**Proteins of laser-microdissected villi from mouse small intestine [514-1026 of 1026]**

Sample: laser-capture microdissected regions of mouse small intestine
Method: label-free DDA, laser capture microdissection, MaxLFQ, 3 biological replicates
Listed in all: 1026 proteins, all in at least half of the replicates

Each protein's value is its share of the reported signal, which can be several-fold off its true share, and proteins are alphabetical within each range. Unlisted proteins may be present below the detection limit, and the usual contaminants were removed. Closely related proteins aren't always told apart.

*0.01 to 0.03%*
ATP-binding cassette sub-family B member 10, mitochondrial (Abcb10)
3-ketoacyl-CoA thiolase B, peroxisomal (Acaa1b)
Very long-chain specific acyl-CoA dehydrogenase, mitochondrial (Acadvl)
Peroxisomal acyl-coenzyme A oxidase 1 (Acox1)
Long-chain-fatty-acid--CoA ligase 1 (Acsl1)
Mitochondrial inner membrane m-AAA protease component AFG3L2 (Afg3l2)
Alkylglycerol monooxygenase (Agmo)
Aldehyde dehydrogenase, mitochondrial (Aldh2)
4-trimethylaminobutyraldehyde dehydrogenase (Aldh9a1)
Annexin A11 (Anxa11)
Amine oxidase [copper-containing] 3 (Aoc3)
AP-1 complex subunit mu-2 (Ap1m2)
AP-2 complex subunit alpha-2 (Ap2a2)
Adipocyte plasma membrane-associated protein (Apmap)
Apolipoprotein E (Apoe)
MICOS complex subunit Mic27 (Apool)
Coatomer subunit delta (Arcn1)
ADP-ribosylation factor 4 (Arf4)
Arfaptin-1 (Arfip1)
Rho GTPase-activating protein 1 (Arhgap1)
Actin-related protein 2/3 complex subunit 4 (Arpc4)
Aspartyl/asparaginyl beta-hydroxylase (Asph)
Atlastin-2 (Atl2)
Sodium/potassium-transporting ATPase subunit alpha-3 (Atp1a3)
Sodium/potassium-transporting ATPase subunit alpha-4 (Atp1a4)
Sodium/potassium-transporting ATPase subunit beta-3 (Atp1b3)
Sarcoplasmic/endoplasmic reticulum calcium ATPase 3 (Atp2a3)
Plasma membrane calcium-transporting ATPase 4 (Atp2b4)
V-type proton ATPase 116 kDa subunit a 2 (Atp6v0a2)
V-type proton ATPase subunit d 1 (Atp6v0d1)
Phospholipid-transporting ATPase IC (Atp8b1)
Beta-1,4-galactosyltransferase 1 (B4galt1)
B-cell receptor-associated protein 31 (Bcap31)
Basigin (Bsg)
Butyrophilin-like protein 1 (Btnl1)
Complement component 1 Q subcomponent-binding protein, mitochondrial (C1qbp)
Calreticulin (Calr)
Adenylyl cyclase-associated protein 1 (Cap1)
Calpain-1 catalytic subunit (Capn1)
Caprin-1 (Caprin1)
Caspase-1 (Casp1)
Caveolin-1 (Cav1)
Caveolae-associated protein 2 (Cavin2)
PAT complex subunit CCDC47 (Ccdc47)
T-complex protein 1 subunit delta (Cct4)
T-complex protein 1 subunit epsilon (Cct5)
T-complex protein 1 subunit zeta (Cct6a)
T-complex protein 1 subunit theta (Cct8)
Cytidine deaminase (Cda)
Cadherin-related family member 5 (Cdhr5)
Centromere protein V (Cenpv)
Cilia- and flagella-associated protein 44 (Cfap44)
Cingulin (Cgn)
MICOS complex subunit Mic19 (Chchd3)
Creatine kinase B-type (Ckb)
Putative lipid scramblase CLPTM1 (Clptm1)
Calponin-1 (Cnn1)
Collagen alpha-1(XVIII) chain (Col18a1)
Collagen alpha-2(I) chain (Col1a2)
Carboxypeptidase D (Cpd)
Lambda-crystallin homolog (Cryl1)
Casein kinase II subunit alpha (Csnk2a1)
Cytochrome P450 2S1 (Cyp2s1)
Dynactin subunit 1 (Dctn1)
Dynactin subunit 2 (Dctn2)
ATP-dependent RNA helicase DDX39A (Ddx39a)
Alpha-defensin 23 (Defa23)
Dehydrogenase/reductase SDR family member 7 (Dhrs7)
H/ACA ribonucleoprotein complex subunit DKC1 (Dkc1)
Dihydrolipoyllysine-residue acetyltransferase component of pyruvate dehydrogenase complex, mitochondrial (Dlat)
Dihydrolipoyl dehydrogenase, mitochondrial (Dld)
Dystrophin (Dmd)
DnaJ homolog subfamily B member 11 (Dnajb11)
Desmoglein-2 (Dsg2)
E3 ubiquitin-protein ligase DTX3L (Dtx3l)
Cytoplasmic dynein 1 intermediate chain 2 (Dync1i2)
116 kDa U5 small nuclear ribonucleoprotein component (Eftud2)
Eukaryotic translation initiation factor 3 subunit C (Eif3c)
Eukaryotic translation initiation factor 3 subunit F (Eif3f)
Eukaryotic translation initiation factor 3 subunit L (Eif3l)
Eukaryotic initiation factor 4A-II (Eif4a2)
Eukaryotic initiation factor 4A-III (Eif4a3)
Eukaryotic translation initiation factor 4 gamma 1 (Eif4g1)
Alpha-enolase (Eno1)
Ectonucleoside triphosphate diphosphohydrolase 1 (Entpd1)
Erbin (Erbin)
Endoplasmic reticulum metallopeptidase 1 (Ermp1)
Endoplasmic reticulum resident protein 44 (Erp44)
Extended synaptotagmin-1 (Esyt1)
Extended synaptotagmin-2 (Esyt2)
Electron transfer flavoprotein-ubiquinone oxidoreductase, mitochondrial (Etfdh)
FAS-associated factor 2 (Faf2)
Fatty acid synthase (Fasn)
Fibrillin-1 (Fbn1)
Fermitin family homolog 2 (Fermt2)
Fibrinogen beta chain (Fgb)
Peptidyl-prolyl cis-trans isomerase FKBP11 (Fkbp11)
Filamin-C (Flnc)
Fibronectin (Fn1)
N-acetylgalactosaminyltransferase 7 (Galnt7)
Neutral alpha-glucosidase AB (Ganab)
Glyceraldehyde-3-phosphate dehydrogenase (Gapdh)
Stalled ribosome sensor GCN1 (Gcn1)
Guanine deaminase (Gda)
Glutathione hydrolase 1 proenzyme (Ggt1)
Golgi apparatus protein 1 (Glg1)
Glutamate dehydrogenase 1, mitochondrial (Glud1)
Guanine nucleotide-binding protein G(i) subunit alpha-3 (Gnai3)
Guanine nucleotide-binding protein G(q) subunit alpha (Gnaq)
Guanine nucleotide-binding protein G(s) subunit alpha isoforms short (Gnas)
Golgin subfamily A member 2 (Golga2)
Golgi membrane protein 1 (Golm1)
Glycerol-3-phosphate acyltransferase 3 (Gpat3)
Gasdermin-E (Gsdme)
Gelsolin (Gsn)
Glutathione reductase, mitochondrial (Gsr)
Histone H1.2 (H1-2)
Histone H1.4 (H1-4)
Very-long-chain (3R)-3-hydroxyacyl-CoA dehydratase 3 (Hacd3)
Trifunctional enzyme subunit beta, mitochondrial (Hadhb)
E3 ubiquitin-protein ligase HECTD3 (Hectd3)
Huntingtin-interacting protein 1-related protein (Hip1r)
Peroxisomal multifunctional enzyme type 2 (Hsd17b4)
Heat shock protein HSP 90-alpha (Hsp90aa1)
Basement membrane-specific heparan sulfate proteoglycan core protein (Hspg2)
Isoleucine--tRNA ligase, cytoplasmic (Iars1)
Isocitrate dehydrogenase [NADP], mitochondrial (Idh2)
Isocitrate dehydrogenase [NAD] subunit alpha, mitochondrial (Idh3a)
Antiviral innate immune response effector IFIT1 (Ifit1)
Importin-5 (Ipo5)
Inositol 1,4,5-triphosphate receptor associated 1 (Irag1)
Immunity-related GTPase family M protein 1 (Irgm1)
Integrin alpha-2 (Itga2)
Integrin alpha-3 (Itga3)
Integrin alpha-V (Itgav)
Integrin alpha-X (Itgax)
Inositol 1,4,5-trisphosphate-gated calcium channel ITPR1 (Itpr1)
Inositol 1,4,5-trisphosphate-gated calcium channel ITPR3 (Itpr3)
Immunoglobulin J chain (Jchain)
ER lumen protein-retaining receptor 1 (Kdelr1)
Dyslexia-associated protein KIAA0319-like protein (Kiaa0319l)
Laminin subunit alpha-4 (Lama4)
Cytosol aminopeptidase (Lap3)
Leucine--tRNA ligase, cytoplasmic (Lars1)
Delta(14)-sterol reductase LBR (Lbr)
Lysocardiolipin acyltransferase 1 (Lclat1)
Plastin-2 (Lcp1)
Lon protease homolog, mitochondrial (Lonp1)
Lipopolysaccharide-responsive and beige-like anchor protein (Lrba)
Leucine-rich repeat-containing protein 1 (Lrrc1)
Leucine-rich repeat-containing protein 19 (Lrrc19)
Lumican (Lum)
Core histone macro-H2A.2 (Macroh2a2)
Alpha-mannosidase 2 (Man2a1)
Cell surface glycoprotein MUC18 (Mcam)
Transport and Golgi organization protein 1 homolog (Mia3)
Calcium uptake protein 1, mitochondrial (Micu1)
Neprilysin (Mme)
2-acylglycerol O-acyltransferase 2 (Mogat2)
Mannosyl-oligosaccharide glucosidase (Mogs)
Mitochondrial pyruvate carrier 2 (Mpc2)
Protein LYRIC (Mtdh)
Myeloid-associated differentiation marker (Myadm)
Myosin light chain kinase, smooth muscle (Mylk)
Unconventional myosin-Ib (Myo1b)
Unconventional myosin-Ie (Myo1e)
Unconventional myosin-Vb (Myo5b)
Arylamine N-acetyltransferase 2 (Nat2)
Neural cell adhesion molecule 1 (Ncam1)
Nucleolin (Ncl)
BOS complex subunit NCLN (Ncln)
Nicastrin (Ncstn)
NADH dehydrogenase [ubiquinone] 1 alpha subcomplex subunit 10, mitochondrial (Ndufa10)
NADH-ubiquinone oxidoreductase 75 kDa subunit, mitochondrial (Ndufs1)
NADH dehydrogenase [ubiquinone] iron-sulfur protein 2, mitochondrial (Ndufs2)
E3 ubiquitin-protein ligase NEDD4 (Nedd4)
Na(+)/H(+) exchange regulatory cofactor NHE-RF1 (Nherf1)
NACHT, LRR and PYD domains-containing protein 6 (Nlrp6)
Nucleoside diphosphate kinase A (Nme1)
Nucleoside diphosphate kinase B (Nme2)
BOS complex subunit NOMO1 (Nomo1)
Nucleolar protein 56 (Nop56)
Nucleolar protein 58 (Nop58)
Puromycin-sensitive aminopeptidase (Npepps)
Nucleophosmin (Npm1)
Sterol-4-alpha-carboxylate 3-dehydrogenase, decarboxylating (Nsdhl)
Nuclear mitotic apparatus protein 1 (Numa1)
Nuclear pore membrane glycoprotein 210 (Nup210)
Dynamin-like GTPase OPA1, mitochondrial (Opa1)
Choline-phosphate cytidylyltransferase A (Pcyt1a)
Pyridoxal-dependent decarboxylase domain-containing protein 1 (Pdxdc1)
ATP-dependent 6-phosphofructokinase, platelet type (Pfkp)
Phosphoglycerate kinase 1 (Pgk1)
GPI-anchor transamidase (Pigk)
Polymeric immunoglobulin receptor (Pigr)
1-phosphatidylinositol 4,5-bisphosphate phosphodiesterase beta-3 (Plcb3)
Plasmalemma vesicle-associated protein (Plvap)
Serum paraoxonase/lactonase 3 (Pon3)
Peptidyl-prolyl cis-trans isomerase A (Ppia)
Peptidyl-prolyl cis-trans isomerase B (Ppib)
Serine/threonine-protein phosphatase PP1-beta catalytic subunit (Ppp1cb)
Protein phosphatase 1 regulatory subunit 12C (Ppp1r12c)
Thioredoxin-dependent peroxide reductase, mitochondrial (Prdx3)
Peroxiredoxin-5, mitochondrial (Prdx5)
Guanine nucleotide-exchange factor SEC12 (Preb)
Pre-mRNA-processing-splicing factor 8 (Prpf8)
Proteasome subunit alpha type-4 (Psma4)
Proteasome subunit alpha type-5 (Psma5)
Proteasome subunit alpha type-7 (Psma7)
Proteasome subunit beta type-10 (Psmb10)
26S proteasome regulatory subunit 7 (Psmc2)
26S proteasome regulatory subunit 6B (Psmc4)
26S proteasome non-ATPase regulatory subunit 2 (Psmd2)
Prostaglandin G/H synthase 1 (Ptgs1)
Glutamine--tRNA ligase (Qars1)
Ras-related protein Rab-18 (Rab18)
Ras-related protein Rab-27A (Rab27a)
Ras-related protein Rab-3D (Rab3d)
Ras-related protein Rab-5A (Rab5a)
Ras-related protein Rab-8A (Rab8a)
RNA-binding protein Raly (Raly)
E3 SUMO-protein ligase RanBP2 (Ranbp2)
Ras-related protein Rap-2c (Rap2c)
Retinol dehydrogenase 7 (Rdh7)
E3 ubiquitin-protein ligase RNF213 (Rnf213)
Rho-associated protein kinase 2 (Rock2)
Large ribosomal subunit protein eL20 (Rpl18a)
Large ribosomal subunit protein uL14 (Rpl23)
Large ribosomal subunit protein uL23 (Rpl23a)
Large ribosomal subunit protein uL24 (Rpl26)
Large ribosomal subunit protein eL33 (Rpl35a)
Large ribosomal subunit protein uL18 (Rpl5)
Large ribosomal subunit protein uL2 (Rpl8)
Small ribosomal subunit protein eS10 (Rps10)
Small ribosomal subunit protein uS17 (Rps11)
Small ribosomal subunit protein eS12 (Rps12)
Small ribosomal subunit protein uS15 (Rps13)
Small ribosomal subunit protein uS11 (Rps14)
Small ribosomal subunit protein eS19 (Rps19)
Ras-related protein R-Ras (Rras)
Reticulon-4 (Rtn4)
Small COPII coat GTPase SAR1B (Sar1b)
Lysosome membrane protein 2 (Scarb2)
Sec1 family domain-containing protein 1 (Scfd1)
Protein transport protein Sec61 subunit alpha isoform 1 (Sec61a1)
SERPINE1 mRNA-binding protein 1 (Serbp1)
Splicing factor 3B subunit 1 (Sf3b1)
S-phase kinase-associated protein 1 (Skp1)
Monocarboxylate transporter 1 (Slc16a1)
Tricarboxylate transport protein, mitochondrial (Slc25a1)
Mitochondrial carnitine/acylcarnitine carrier protein (Slc25a20)
Choline transporter-like protein 1 (Slc44a1)
Electrogenic sodium bicarbonate cotransporter 1 (Slc4a4)
Sarcolemmal membrane-associated protein (Slmap)
Essential MCU regulator, mitochondrial (Smdt1)
U2 small nuclear ribonucleoprotein A' (Snrpa1)
Small nuclear ribonucleoprotein-associated protein B (Snrpb)
Small nuclear ribonucleoprotein Sm D3 (Snrpd3)
Sorting nexin-2 (Snx2)
Sorting nexin-9 (Snx9)
Protein SON (Son)
Signal peptidase complex subunit 3 (Spcs3)
Serine palmitoyltransferase 2 (Sptlc2)
Signal recognition particle subunit SRP68 (Srp68)
Signal recognition particle receptor subunit beta (Srprb)
Serine/arginine-rich splicing factor 1 (Srsf1)
FACT complex subunit SSRP1 (Ssrp1)
Signal transducer and activator of transcription 1 (Stat1)
Syntaxin-12 (Stx12)
Syntaxin-5 (Stx5)
Syntaxin-7 (Stx7)
Succinate--CoA ligase [ADP-forming] subunit beta, mitochondrial (Sucla2)
Sulfotransferase 1B1 (Sult1b1)
FACT complex subunit SPT16 (Supt16h)
Surfeit locus protein 4 (Surf4)
Nesprin-1 (Syne1)
Antigen peptide transporter 1 (Tap1)
Antigen peptide transporter 2 (Tap2)
Tapasin (Tapbp)
T-complex protein 1 subunit alpha (Tcp1)
Very-long-chain enoyl-CoA reductase (Tecr)
Mitochondrial import inner membrane translocase subunit TIM50 (Timm50)
Transmembrane 9 superfamily member 3 (Tm9sf3)
Transmembrane emp24 domain-containing protein 5 (Tmed5)
Voltage-gated monoatomic cation channel TMEM109 (Tmem109)
Transmembrane protein 43 (Tmem43)
Thioredoxin-related transmembrane protein 2 (Tmx2)
Protein disulfide-isomerase TMX3 (Tmx3)
Mitochondrial import receptor subunit TOM70 (Tomm70)
DNA topoisomerase 2-beta (Top2b)
Torsin-1A-interacting protein 2 (Tor1aip2)
Tumor protein D52 (Tpd52)
Tropomyosin alpha-3 chain (Tpm3)
Nucleoprotein TPR (Tpr)
Transformer-2 protein homolog beta (Tra2b)
Tumor necrosis factor receptor type 1-associated DEATH domain protein (Tradd)
E3 ubiquitin-protein ligase TRIM31 (Trim31)
Tetraspanin-8 (Tspan8)
Tubulin beta-3 chain (Tubb3)
Tubulin beta-6 chain (Tubb6)
Thioredoxin reductase 1, cytoplasmic (Txnrd1)
E3 ubiquitin-protein ligase UBR4 (Ubr4)
Ufm1-specific protease 2 (Ufsp2)
UDP-glucose:glycoprotein glucosyltransferase 1 (Uggt1)
Cytochrome b-c1 complex subunit 2, mitochondrial (Uqcrc2)
Vesicle-associated membrane protein 2 (Vamp2)
Valine--tRNA ligase (Vars1)
Vacuolar protein sorting-associated protein 35 (Vps35)
Actin-binding protein WASF2 (Wasf2)
Xaa-Pro aminopeptidase 1 (Xpnpep1)
Xaa-Pro aminopeptidase 2 (Xpnpep2)
Zinc finger ZZ-type and EF-hand domain-containing protein 1 (Zzef1)

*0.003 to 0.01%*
ATP-binding cassette sub-family E member 1 (Abce1)
Disintegrin and metalloproteinase domain-containing protein 10 (Adam10)
Anoctamin-10 (Ano10)
Armadillo repeat-containing protein 10 (Armc10)
Atlastin-3 (Atl3)
Endoplasmic reticulum transmembrane helix translocase (Atp13a1)
Sodium/potassium-transporting ATPase subunit alpha-2 (Atp1a2)
Plasma membrane calcium-transporting ATPase 1 (Atp2b1)
Large proline-rich protein BAG6 (Bag6)
Golgi-resident adenosine 3',5'-bisphosphate 3'-phosphatase (Bpnt2)
Multifunctional protein CAD (Cad)
Calcium/calmodulin-dependent protein kinase type II subunit gamma (Camk2g)
Soluble calcium-activated nucleotidase 1 (Cant1)
Catalase (Cat)
Caveolae-associated protein 3 (Cavin3)
CD81 antigen (Cd81)
Phosphatidate cytidylyltransferase 2 (Cds2)
CCR4-NOT transcription complex subunit 1 (Cnot1)
Collagen alpha-1(XV) chain (Col15a1)
Collagen alpha-5(VI) chain (Col6a5)
Cleavage stimulation factor subunit 2 (Cstf2)
Cytochrome P450 4B1 (Cyp4b1)
Decorin (Dcn)
DDRGK domain-containing protein 1 (Ddrgk1)
Nucleolar RNA helicase 2 (Ddx21)
Alpha-defensin 29 (Defa29)
Alpha-defensin 9 (Defa9)
DnaJ homolog subfamily B member 4 (Dnajb4)
DnaJ homolog subfamily C member 11 (Dnajc11)
Dolichol-phosphate mannosyltransferase subunit 1 (Dpm1)
Dermatopontin (Dpt)
Dihydropyrimidine dehydrogenase [NADP(+)] (Dpyd)
Dystrobrevin alpha (Dtna)
Eukaryotic translation initiation factor 3 subunit B (Eif3b)
ELAV-like protein 1 (Elavl1)
Emerin (Emd)
Epoxide hydrolase 1 (Ephx1)
Protein FAM3D (Fam3d)
Fibrinogen alpha chain (Fga)
Four and a half LIM domains protein 1 (Fhl1)
Flotillin-1 (Flot1)
Flotillin-2 (Flot2)
Flavin-containing monooxygenase 5 (Fmo5)
RNA-binding protein FXR1 (Fxr1)
Guanine nucleotide-binding protein G(o) subunit alpha (Gnao1)
Transcription initiation factor IIB (Gtf2b)
Histone H1.5 (H1-5)
Histone H3.3C (H3-5)
Histone H3.2 (H3c2)
Hexokinase-1 (Hk1)
Hemicentin-2 (Hmcn2)
Heat shock-related 70 kDa protein 2 (Hspa2)
Heat shock protein beta-1 (Hspb1)
E3 ubiquitin-protein ligase HUWE1 (Huwe1)
Isoleucine--tRNA ligase, mitochondrial (Iars2)
Immunoglobulin kappa variable 5-48 (Igkv5-48)
Scaffold protein ILK (Ilk)
Alpha-internexin (Ina)
Inositol polyphosphate-5-phosphatase A (Inpp5a)
Interferon regulatory factor 6 (Irf6)
Integrin alpha-5 (Itga5)
Integrin alpha-7 (Itga7)
Integrin alpha-9 (Itga9)
Inter-alpha-trypsin inhibitor heavy chain H5 (Itih5)
KN motif and ankyrin repeat domain-containing protein 2 (Kank2)
Neural cell adhesion molecule L1 (L1cam)
Laminin subunit beta-2 (Lamb2)
Lysosome-associated membrane glycoprotein 1 (Lamp1)
Galectin-9 (Lgals9)
LIM domain and actin-binding protein 1 (Lima1)
Lysozyme C-1 (Lyz1)
Cation-dependent mannose-6-phosphate receptor (M6pr)
Mannosyl-oligosaccharide 1,2-alpha-mannosidase IA (Man1a1)
Microtubule-associated protein 4 (Map4)
[F-actin]-monooxygenase MICAL1 (Mical1)
Protein MON2 homolog (Mon2)
Myb-binding protein 1A (Mybbp1a)
Myosin-10 (Myh10)
Neural cell adhesion molecule 2 (Ncam2)
NADH dehydrogenase [ubiquinone] 1 alpha subcomplex subunit 5 (Ndufa5)
NADH dehydrogenase [ubiquinone] 1 beta subcomplex subunit 3 (Ndufb3)
NADH dehydrogenase [ubiquinone] iron-sulfur protein 8, mitochondrial (Ndufs8)
N-myc-interactor (Nmi)
NPC1-like intracellular cholesterol transporter 1 (Npc1l1)
5'-nucleotidase (Nt5e)
Nuclear pore complex protein Nup155 (Nup155)
Protein OS-9 (Os9)
Palladin (Palld)
Bifunctional 3'-phosphoadenosine 5'-phosphosulfate synthase 2 (Papss2)
Prenylcysteine oxidase 1-like (Pcyox1l)
Protein RRP5 homolog (Pdcd11)
cGMP-specific 3',5'-cyclic phosphodiesterase (Pde5a)
Pyruvate dehydrogenase E1 component subunit alpha, somatic form, mitochondrial (Pdha1)
Pyruvate dehydrogenase E1 component subunit beta, mitochondrial (Pdhb)
Pyruvate dehydrogenase protein X component, mitochondrial (Pdhx)
PDZ and LIM domain protein 2 (Pdlim2)
PDZ and LIM domain protein 7 (Pdlim7)
Phosphoglucomutase-like protein 5 (Pgm5)
Membrane-associated progesterone receptor component 2 (Pgrmc2)
Plakophilin-1 (Pkp1)
Plexin-B2 (Plxnb2)
Periostin (Postn)
Protein phosphatase 1 regulatory subunit 12A (Ppp1r12a)
cAMP-dependent protein kinase catalytic subunit alpha (Prkaca)
cAMP-dependent protein kinase catalytic subunit beta (Prkacb)
cAMP-dependent protein kinase type I-alpha regulatory subunit (Prkar1a)
Peripherin (Prph)
26S proteasome non-ATPase regulatory subunit 1 (Psmd1)
Proteasome activator complex subunit 2 (Psme2)
Prostaglandin F2 receptor negative regulator (Ptgfrn)
Glycogen phosphorylase, brain form (Pygb)
Ras-related protein Rab-5B (Rab5b)
Large ribosomal subunit protein eL30 (Rpl30)
Small ribosomal subunit protein uS13 (Rps18)
Small ribosomal subunit protein eS25 (Rps25)
Small ribosomal subunit protein uS7 (Rps5)
Secretory carrier-associated membrane protein 1 (Scamp1)
Signal peptidase complex catalytic subunit SEC11C (Sec11c)
Protein sel-1 homolog 1 (Sel1l)
Methanethiol oxidase (Selenbp1)
Endophilin-B1 (Sh3glb1)
Solute carrier family 12 member 2 (Slc12a2)
Electrogenic aspartate/glutamate antiporter SLC25A13, mitochondrial (Slc25a13)
SWI/SNF-related matrix-associated actin-dependent regulator of chromatin subfamily A member 5 (Smarca5)
Smoothelin (Smtn)
Staphylococcal nuclease domain-containing protein 1 (Snd1)
Beta-2-syntrophin (Sntb2)
NHP2-like protein 1 (Snu13)
Sorbin and SH3 domain-containing protein 1 (Sorbs1)
Sorbin and SH3 domain-containing protein 2 (Sorbs2)
Signal peptidase complex subunit 2 (Spcs2)
Signal recognition particle receptor subunit alpha (Srpra)
Serine/arginine-rich splicing factor 3 (Srsf3)
Stromal interaction molecule 1 (Stim1)
Stomatin (Stom)
Supervillin (Svil)
Synemin (Synm)
Synaptopodin-2 (Synpo2)
TBC1 domain family member 1 (Tbc1d1)
Transferrin receptor protein 1 (Tfrc)
Transforming growth factor beta-1-induced transcript 1 protein (Tgfb1i1)
Mitochondrial import inner membrane translocase subunit TIM44 (Timm44)
Tight junction protein 1 (Tjp1)
Talin-2 (Tln2)
Transmembrane protein 214 (Tmem214)
Tropomodulin-1 (Tmod1)
DNA topoisomerase 2-alpha (Top2a)
Trehalase (Treh)
Transient receptor potential cation channel subfamily M member 4 (Trpm4)
Tubulin alpha chain-like 3 (Tubal3)
Nucleolar transcription factor 1 (Ubtf)
E3 UFM1-protein ligase 1 (Ufl1)
Ubiquitin carboxyl-terminal hydrolase 5 (Usp5)
Vacuolar protein sorting-associated protein 52 homolog (Vps52)

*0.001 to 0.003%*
Arginase-1 (Arg1)
BAG family molecular chaperone regulator 2 (Bag2)
BAG family molecular chaperone regulator 3 (Bag3)
Voltage-dependent calcium channel subunit alpha-2/delta-1 (Cacna2d1)
Calpain-2 catalytic subunit (Capn2)
Chromobox protein homolog 3 (Cbx3)
Collagen alpha-1(XIV) chain (Col14a1)
Drebrin (Dbn1)
Alpha-defensin 5 (Defa5)
Guanine nucleotide-binding protein G(I)/G(S)/G(O) subunit gamma-2 (Gng2)
Protein-cysteine N-palmitoyltransferase HHAT-like protein (Hhatl)
BTB/POZ domain-containing protein KCTD12 (Kctd12)
Leiomodin-1 (Lmod1)
Lipoma-preferred partner homolog (Lpp)
Microtubule-associated protein 1B (Map1b)
Matrilysin (Mmp7)
Nucleobindin-2 (Nucb2)
Protein mono-ADP-ribosyltransferase PARP9 (Parp9)
Prenylcysteine oxidase 1 (Pcyox1)
PDZ and LIM domain protein 3 (Pdlim3)
Perilipin-4 (Plin4)
Retinol dehydrogenase 16 (Rdh16)
Septin-2 (Septin2)
Delta-sarcoglycan (Sgcd)
Gamma-2-syntrophin (Sntg2)
Sushi domain-containing protein 2 (Susd2)
UTP--glucose-1-phosphate uridylyltransferase (Ugp2)
Vesicle-associated membrane protein 3 (Vamp3)

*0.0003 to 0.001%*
Adenylyl cyclase-associated protein 2 (Cap2)
Myotonin-protein kinase (Dmpk)
Echinoderm microtubule-associated protein-like 1 (Eml1)
Dimethylaniline monooxygenase [N-oxide-forming] 2 (Fmo2)
Glial fibrillary acidic protein (Gfap)
Heat shock 70 kDa protein 13 (Hspa13)
Junctophilin-2 (Jph2)
Myristoylated alanine-rich C-kinase substrate (Marcks)
Methylcrotonoyl-CoA carboxylase subunit alpha, mitochondrial (Mccc1)
Myosin light chain 1/3, skeletal muscle isoform (Myl1)
Protein Niban 1 (Niban1)
Reticulocalbin-2 (Rcn2)
ADP/ATP translocase 4 (Slc25a31)
Solute carrier family 2, facilitated glucose transporter member 4 (Slc2a4)
Transgelin (Tagln)

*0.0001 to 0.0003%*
Alpha-defensin 20 (Defa20)
F-box only protein 50 (Nccrp1)
Protein S100-A14 (S100a14)
Tumor protein p53-inducible protein 11 (Trp53i11)